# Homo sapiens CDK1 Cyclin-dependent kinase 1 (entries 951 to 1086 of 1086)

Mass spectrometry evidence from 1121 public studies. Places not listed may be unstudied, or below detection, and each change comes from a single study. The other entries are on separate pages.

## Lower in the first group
  human Ff-I01 iPSCs differentiated into hepatocyte-like cells in 2D culture; day 11 of differentiation vs day 0 iPSCs: 4.7-fold (n=3); this study has 3 more such comparisons
  human jejunal enteroids derived from adult stem cells; apical-out suspension culture vs Matrigel culture, both in differentiation medium for 6 days: 2.9-fold (n=4)
  human K029A melanoma cells; pitavastatin (24 h) vs DMSO, in BRAF-inhibitor resistant cells: 1.4-fold (n=3)
  human K562 cells with SNORD127 gene inactivated; PMA vs untreated, in SNORD127-inactivated cells: 2.2-fold (n=3)
  human K562 cells with SNORD98 gene inactivated; PMA vs untreated, in SNORD98-inactivated cells: 2-fold (n=4)
  human K562 cells with SNORD91A gene inactivated; PMA vs untreated, in SNORD91A-inactivated cells: 2.9-fold (n=4)
  iPSC-derived kidney organoids at day 20 of differentiation; hypoxia (1% O2, 48 h) vs normoxia at day 20: 1.5-fold (n=4)
  immortalized human KM155C25 skeletal muscle satellite cells; differentiation day 1 (24 h) vs proliferating myoblasts (day -1): 1.5-fold (n=3)
  immortalized human KM155C25 skeletal muscle satellite cells; differentiation day 2 (48 h) vs proliferating myoblasts (day -1): 2.8-fold (n=3)
  immortalized human KM155C25 skeletal muscle satellite cells; differentiation day 3 (72 h) vs proliferating myoblasts (day -1): 3.9-fold (n=3)
  immortalized human KM155C25 skeletal muscle satellite cells; differentiation day 4 (96 h) vs proliferating myoblasts (day -1): 4-fold (n=3)
  human LNCaP cells grown in charcoal-stripped serum medium; 10 nM R1881 vs ethanol vehicle: 8.5-fold (n=3)
  human LNCaP cells; compound T (48 h) vs DMSO: 4.1-fold (n=3)
  human LUHMES cells differentiated towards neurons in culture; day 15 of differentiation vs day 0, wild type: 4.5-fold (n=3)
  human MCF-7 breast cancer cells; FGF2 (24 h) vs control: 1.8-fold (n=3)
  human MCF-7 breast cancer cells; FGF4 (24 h) vs control: 1.7-fold (n=3)
  human MCF7 breast cancer cells; STARD7 shRNA knockdown vs control shRNA: 4.9-fold (n=3)
  human MDA-MB-231 breast cancer cells; palbociclib (7 days) vs DMSO, in serum-containing medium: 2.9-fold (n=2)
  human MDA-MB-231 breast cancer cells; palbociclib (7 days) vs DMSO, serum-free medium for the last 24 h: 2.7-fold (n=3)
  serum-free culture medium of human MDA-MB-231 breast cancer cells; palbociclib (7 days) vs DMSO: 2.5-fold (n=3)
  human mesenchymal stem cells during induced adipogenic differentiation; day 2 vs day 0 of adipogenic induction, no inhibitor: 3.1-fold (n=3)
  human MHH-ES-1 Ewing sarcoma cells with doxycycline-inducible EWSR1-FLI1 shRNA; doxycycline-induced EWSR1-FLI1 knockdown vs untreated: 3.4-fold (n=3)
  human MIA PaCa-2 pancreatic cancer cells; JPH203 vs untreated: 1.5-fold (n=3)
  human MKL-1 Merkel cell carcinoma cells; TA shRNA knockdown vs wild type (10 days): 1.6-fold (n=3)
  human MM.1S multiple myeloma cells; E14 (1 µM, 18 h) vs DMSO: 1.9-fold (n=4)
  human MOLM-14 acute myeloid leukemia cells; 100 nM crenolanib vs DMSO control: 1.5-fold (n=3)
  human MOLM-14 acute myeloid leukemia cells; crenolanib plus HPI-1 combination vs DMSO control: 1.7-fold (n=3)
  extracellular vesicles secreted by human MOLM-14 acute myeloid leukemia cells; 100 nM crenolanib vs DMSO control: 1.9-fold (n=3)
  extracellular vesicles secreted by human MOLM-14 acute myeloid leukemia cells; 10 nM crenolanib plus 50 nM HPI-1 vs DMSO control: 1.8-fold (n=3)
  human iPSC-derived patterned motor neurons; differentiation time point 10 vs time point 1: 3.4-fold (n=2)
  primary human myotubes differentiated in culture from skeletal muscle myoblasts in serum-free medium; IGF1 supplementation vs none, day 5 of differentiation: 3.2-fold (n=4)
  primary human myotubes differentiated in culture from skeletal muscle myoblasts in serum-free medium; day 10 vs day 1 of differentiation, without IGF1: 5.3-fold (n=4)
  primary human myotubes differentiated in culture from skeletal muscle myoblasts in serum-free medium; day 10 vs day 1 of differentiation, with IGF1: 7.4-fold (n=4)
  human NB1 neuroblastoma cells; ALKAL2 with lorlatinib vs ALKAL2 alone, 24 h: 1.4-fold (n=2)
  human NCI-H1944 lung adenocarcinoma cells; IFN-γ (48 h) vs no IFN-γ, both with negative control siRNA: 1.3-fold (n=3)
  human NCI-H1944 lung adenocarcinoma cells; IFN-γ (48 h) vs no IFN-γ, both with PTP4A1 siRNA: 1.7-fold (n=3)
  human NCI-H660 cells; compound T (48 h) vs DMSO: 1.6-fold (n=3)
  neural progenitor cells differentiated from human induced pluripotent stem cells vs human induced pluripotent stem cells; neural progenitor cells vs pluripotent stem cells: 2-fold (n=6)
  human OMM2.5 uveal melanoma cells expressing Cas9 with a doxycycline-inducible CDS2 sgRNA; doxycycline-induced CDS2 knockout vs DMSO vehicle: 2.3-fold (n=3)
  human high-grade serous ovarian cancer cells; BCL2 inhibitor (72 h) vs DMSO: 1.7-fold (n=3)
  human pancreatic ductal adenocarcinoma cells; sotorasib (5 days) vs DMSO: 1.8-fold (n=3)
  pancreatic cells differentiated in vitro from human embryonic stem cell line HUES8; day 59 duct-like organoids vs day 13 pancreatic progenitors: 2.6-fold (n=3)
  human PC3 cells; compound T (48 h) vs DMSO: 4.5-fold (n=3)
  human PC-3 prostate cancer cells; β-boswellic acid (50 µM, 48 h) vs untreated: 2.3-fold (n=3)
  human POE Ewing sarcoma cells with doxycycline-inducible EWSR1-FLI1 shRNA; doxycycline-induced EWSR1-FLI1 knockdown vs untreated: 1.8-fold (n=3)
  human ReNcell neural stem cells differentiated into neurons; day 3 vs day 0 of neuronal induction, 2D culture: 3.2-fold (n=2)
  human ReNcell neural stem cells differentiated into neurons; day 8 vs day 0 of neuronal induction, 2D culture: 5.2-fold (n=2)
  human ReNcell neural stem cells differentiated into neurons; day 18 vs day 0 of neuronal induction, 2D culture: 3-fold (n=2)
  human RKO colorectal cancer cells; miR-497-5p mimic vs negative control mimic: 1.5-fold (n=3)
  human SH-SY5Y neuroblastoma cells; differentiated vs undifferentiated, wild type: 1.7-fold (n=3)
  human SH-SY5Y neuroblastoma cells; FT671 vs DMSO, undifferentiated: 1.7-fold (n=3)
  human SH-SY5Y neuroblastoma cells; retinoic acid in 10% FBS for 6 days vs undifferentiated: 2.2-fold (n=3)
  human SH-SY5Y neuroblastoma cells; retinoic acid then retinoic acid plus TPA in 10% FBS for 6 days vs undifferentiated: 2.7-fold (n=3)
  human SH-SY5Y neuroblastoma cells; retinoic acid in 3% FBS for 6 days vs undifferentiated: 1.6-fold (n=3)
  human SH-SY5Y neuroblastoma cells; retinoic acid then retinoic acid plus TPA in 3% FBS for 6 days vs undifferentiated: 1.6-fold (n=3)
  human SH-SY5Y neuroblastoma cells; differentiation for 10 days vs undifferentiated, wild type: 13-fold (n=3)
  patient-derived SU-DIPGXIII diffuse midline glioma cells; FB23-2 (8 µM, 24 h) vs DMSO: 2.2-fold (n=3)
  human SW1222 colorectal cancer cells; hypoxia vs normoxia, both at pH 6.4: 1.5-fold (n=3)
  human SW1222 colorectal cancer cells; acidic pH 6.4 vs pH 7.4, both in hypoxia: 1.7-fold (n=3)
  intact dorsal forebrain-enriched telencephalic organoids grown from human H9 embryonic stem cells; day 60 vs day 40: 1.5-fold (n=3)
  culture supernatant of human THP-1 cells; TNF plus cycloheximide (24 h) vs before treatment: 4.1-fold (n=4)
  PMA-differentiated human THP-1 macrophages vs human THP-1 cells; PMA-differentiated M0 macrophages vs undifferentiated THP-1 monocytes: 8.6-fold (n=3)
  PMA-differentiated human THP-1 macrophages; M1-like polarization (IFN-gamma + LPS) vs M0 macrophages: 1.8-fold (n=3)
  human U2OS osteosarcoma cells; Nutlin-3a (24 h) vs DMSO, in parental cells: 1.9-fold (n=10)
  human U2OS osteosarcoma cells; Nutlin-3a (24 h) vs DMSO, in RFX7 knock-out cells: 2.1-fold (n=10)
  human U-2 OS osteosarcoma cells; CPSF6 knockdown vs non-silencing control, both at 37 °C: 1.6-fold (n=4)
  human U-2 OS osteosarcoma cells; CPSF6 knockdown vs non-silencing control, both at 39 °C: 1.9-fold (n=4)
  primary human umbilical vein endothelial cells (HUVEC); 1 mM glyoxal (48 h) vs untreated: 1.7-fold (n=4)
  human UM-Chor1 chordoma cells expressing Cas9; TBXT-inhibiting DARPin D4 vs control DARPin E3_5, both with non-targeting sgRNA: 1.6-fold (n=3)
  human UM-Chor1 chordoma cells expressing Cas9; TBXT-inhibiting DARPin D4 vs control DARPin E3_5, both with IGFBP3 knockout: 2.5-fold (n=3)
  human VL-17A cells (HepG2 derivative overexpressing alcohol dehydrogenase and CYP2E1); 100 mM ethanol for 48 h vs untreated: 2-fold (n=5)
  human WaGa Merkel cell carcinoma cells; TA shRNA knockdown vs no knockdown, both with doxycycline for 9 days: 16-fold (n=3)
  human WaGa Merkel cell carcinoma cells; TA shRNA knockdown vs wild type (10 days): 7.4-fold (n=3)
  human WI-38 fibroblast cells; aging vs control: 14-fold

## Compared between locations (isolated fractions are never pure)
  archival FFPE triple-negative breast cancer tissue, laser-microdissected cellular neighborhoods; immune-enriched vs tumor-enriched cellular neighborhood: 2.4-fold lower (n=4)
  Homo sapiens; cancer-associated fibroblasts vs cancer cell lines: 2.3-fold lower (n=3)
  microdissected layers of human developing neocortex; cortical plate vs ventricular zone: 21-fold lower (n=4, technical repeats)
  Homo sapiens cultured cells; nucleus vs cytoplasm in mock-infected cells: 2.2-fold lower (n=4)
  conditioned medium of human DiFi colorectal cancer cells; exomeres vs extracellular vesicle pellet, 2D culture: 6.6-fold lower (n=3)
  conditioned medium of human DiFi colorectal cancer cells; supermeres vs extracellular vesicle pellet, 2D culture: quantified only in EV pellet 2D (n=3)
  Homo sapiens; fibroblasts vs embryonic stem cells: 3.1-fold lower (n=3)
  Homo sapiens; fibroblasts vs iPSCs: 2.2-fold lower (n=3)
  Homo sapiens; foreskin fibroblasts vs H9 embryonic stem cells: 1.4-fold lower (n=3)
  Homo sapiens; foreskin fibroblasts vs HS980 embryonic stem cells: 2.1-fold lower (n=3)
  Homo sapiens plasma membrane; HBMEC/ciB vs hCMEC/D3 plasma membrane: 1.7-fold higher (n=3)
  Homo sapiens; immortalized HCMEC/D3 cells vs primary HBMVEC: 2.1-fold higher (n=3)
  Homo sapiens HEK293F cells; nuclear fraction vs cytoplasmic fraction: 1.6-fold lower (n=4)
  human HEK293T cells expressing cleavable epitope-tagged REEP5; microsomes vs cell lysate: 1.4-fold lower (n=3)
  Homo sapiens; HepG2 cells vs PH5CH hepatocytes: 5.6-fold lower (n=3)
  Homo sapiens; HUVECs vs iPSCs: 7.1-fold lower (n=3)
  Homo sapiens; KURAMOCHI vs NIHOVCAR3 cells: 1.9-fold lower (n=6)
  Homo sapiens; MCF-7 vs HEK293 cells: 3.7-fold lower (n=3)
  extracellular vesicles from human MDA-MB-231 breast cancer cells; MoVes vs small EVs: 2-fold lower (n=3)
  Homo sapiens; hSYN1::dTomato+ neurons vs SOX2::EGFP+ progenitors at day 40: 3-fold lower (n=3)
  Homo sapiens; hSYN1::dTomato+ neurons vs SOX2::EGFP+ progenitors at day 60: 2.7-fold lower (n=3)
  Homo sapiens; hSYN1::dTomato+ neurons vs SOX2::EGFP+ progenitors at day 90: 2.8-fold lower (n=3)
  Homo sapiens; hSYN1::dTomato+ neurons vs SOX2::EGFP+ progenitors at day 120: 3.4-fold lower (n=3)
  Homo sapiens trophectoderm stem cells; extracellular vesicles vs whole cell lysate: 1.5-fold lower (n=6)

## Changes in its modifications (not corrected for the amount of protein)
  K139 ubiquitination (GlyGly-Lys) (P06493): human A549-ACE2 cells; SARS-CoV-2 infection (24 h) vs mock: 2.3-fold higher (n=4)
  K20 ubiquitination (GlyGly-Lys) (P06493): human A549-ACE2 cells; SARS-CoV-2 infection (24 h) vs mock: 2.7-fold higher (n=4)
  K238 ubiquitination (GlyGly-Lys) (P06493): human A549-ACE2 cells; SARS-CoV-2 infection (24 h) vs mock: quantified only in SARS-CoV-2 24 h (n=4)
  K24 ubiquitination (GlyGly-Lys) (P06493): human A549-ACE2 cells; SARS-CoV-2 infection (24 h) vs mock: quantified only in SARS-CoV-2 24 h (n=4)
  K274 ubiquitination (GlyGly-Lys) (P06493): human A549-ACE2 cells; SARS-CoV-2 infection (24 h) vs mock: 2.6-fold higher (n=4)
  K33 ubiquitination (GlyGly-Lys) (P06493): human A549-ACE2 cells; SARS-CoV-2 infection (24 h) vs mock: quantified only in SARS-CoV-2 24 h (n=4)
  K56 ubiquitination (GlyGly-Lys) (P06493): human A549-ACE2 cells; SARS-CoV-2 infection (24 h) vs mock: 2.2-fold higher (n=4)
  S39 phosphorylation (P06493): human DLD-1 cells; 10% serum (10 min) vs untreated: 3-fold higher (n=4)
  S39 phosphorylation (P06493): human JMSU1 bladder cancer cells; erdafitinib-resistant vs parental: 5.6-fold higher (n=3)
  T14 phosphorylation (P06493): human Jurkat T cells; activation for 15 min vs unstimulated: 1.6-fold lower (n=3)
  T14 phosphorylation (P06493): human Jurkat T cells; activation for 6 h vs unstimulated: 2.3-fold lower (n=3)
  T14 phosphorylation (P06493): human K562 chronic myeloid leukemia cells and their imatinib-resistant derivative ImR; imatinib vs untreated in K562: 2.2-fold lower (n=4)
  T14 phosphorylation (P06493): human OVCAR5 ovarian cancer cells; cisplatin for 24 h vs untreated, V5-CT45 cells: 2.1-fold higher (n=4)
  T14 phosphorylation (P06493): human pancreatic ductal adenocarcinoma cells; copanlisib (24 h) vs vehicle control (24 h): 2.2-fold lower (n=3)
  T14 phosphorylation (P06493): human pancreatic ductal adenocarcinoma cells; copanlisib plus subasumstat (24 h) vs vehicle control (24 h): 1.9-fold lower (n=3)
  T14 phosphorylation (P06493): human RPE-1 retinal pigment epithelial cells; DYRK1A(WT)-SFB overexpression vs parental: 5.8-fold lower (n=4)
  T14 phosphorylation (P06493): human RPE-1 retinal pigment epithelial cells; kinase-dead DYRK1A(K188R)-SFB vs wild-type DYRK1A-SFB overexpression: 5.7-fold higher (n=4)
  T14 phosphorylation (P06493): human pluripotent stem cells differentiating into cerebral organoids; 4 days vs 0 min of differentiation: 1.4-fold lower (n=4)
  T14 phosphorylation (P06493): human pluripotent stem cells differentiating into cerebral organoids; 8 days vs 0 min of differentiation: 1.7-fold lower (n=4)
  T14 phosphorylation (P06493): human SW620 colorectal carcinoma cells; regorafenib, selumetinib, vemurafenib and GDC-0994 combination vs vehicle: 1.6-fold higher (n=2)
  T161 phosphorylation (P06493): human HMEC-1 microvascular endothelial cells; calcium ionophore-derived EVs (30 min) vs PBS: 2.5-fold lower (n=3)
  T161 phosphorylation (P06493): human MIA PaCa-2 pancreatic cancer cells; MRTX1257 (24 h) vs DMSO: 1.6-fold lower (n=4)
  T161 phosphorylation (P06493): human PANC-1 pancreatic carcinoma cells; vvDD-IL2 vaccinia virus infection vs mock: 2.5-fold lower (n=4)
  T161 phosphorylation (P06493): human RPE-1 retinal pigment epithelial cells; DYRK1A(WT)-SFB overexpression vs parental: 3.1-fold lower (n=4)
  T161 phosphorylation (P06493): human RPE-1 retinal pigment epithelial cells; kinase-dead DYRK1A(K188R)-SFB vs wild-type DYRK1A-SFB overexpression: 2.8-fold higher (n=4)
  T161 phosphorylation (P06493): human SW837 colorectal cancer cells; MRTX1257 (72 h) vs DMSO: 1.4-fold lower (n=4)
  Y15 phosphorylation (P06493): human HEK293 cells; 14H SGK inhibitor vs DMSO, both with IGF1: 1.8-fold higher (n=3)
  Y15 phosphorylation (P06493): human K562 chronic myeloid leukemia cells and their imatinib-resistant derivative ImR; imatinib vs untreated in K562: 2-fold lower (n=4)
  Y15 phosphorylation (P06493): human MM.1S multiple myeloma cells; 18 nM carfilzomib (24 h) vs DMSO: 6.3-fold lower (n=3)
  Y15 phosphorylation (P06493): human MM.1S multiple myeloma cells; z-VAD-FMK added to carfilzomib vs carfilzomib alone: 2.3-fold lower (n=3)
  Y15 phosphorylation (P06493): human OE19 oesophageal adenocarcinoma cells; lapatinib (24 h) vs DMSO: 2.1-fold lower (n=3)
  Y15 phosphorylation (P06493): human OVCAR5 ovarian cancer cells; cisplatin for 24 h vs untreated, V5-CT45 cells: 2.1-fold higher (n=4)
  Y15 phosphorylation (P06493): human pancreatic ductal adenocarcinoma cells; copanlisib (24 h) vs vehicle control (24 h): 2.2-fold lower (n=3)
  Y15 phosphorylation (P06493): human pancreatic ductal adenocarcinoma cells; copanlisib plus subasumstat (24 h) vs vehicle control (24 h): 2-fold lower (n=3)
  Y15 phosphorylation (P06493): human RPE-1 retinal pigment epithelial cells; DYRK1A(WT)-SFB overexpression vs parental: 7.1-fold lower (n=4)
  Y15 phosphorylation (P06493): human RPE-1 retinal pigment epithelial cells; kinase-dead DYRK1A(K188R)-SFB vs wild-type DYRK1A-SFB overexpression: 6-fold higher (n=4)
  Y19 phosphorylation (P06493): human pancreatic ductal adenocarcinoma cells; copanlisib (24 h) vs vehicle control (24 h): 2.6-fold lower (n=3)
  Y19 phosphorylation (P06493): human pancreatic ductal adenocarcinoma cells; copanlisib plus subasumstat (24 h) vs vehicle control (24 h): 2.1-fold lower (n=3)